PA3882 Methyltransferase type 11 domain-containing protein in Pseudomonas aeruginosa

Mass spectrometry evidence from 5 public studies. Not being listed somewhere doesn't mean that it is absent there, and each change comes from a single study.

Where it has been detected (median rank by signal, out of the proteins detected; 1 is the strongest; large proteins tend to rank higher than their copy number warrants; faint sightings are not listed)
- cultured cells (Pseudomonas aeruginosa with Pseudomonas phage WCHPA-P1)  no. 1300 of 3400 (1 study)
- cultured cells  no. 1900 of 3800 (4 studies, 1500 to 2800)

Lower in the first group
- Pseudomonas aeruginosa cultured in LB medium to early stationary phase | oxaborole-resistant mutant 11 vs wild type | 1.6x (n=4)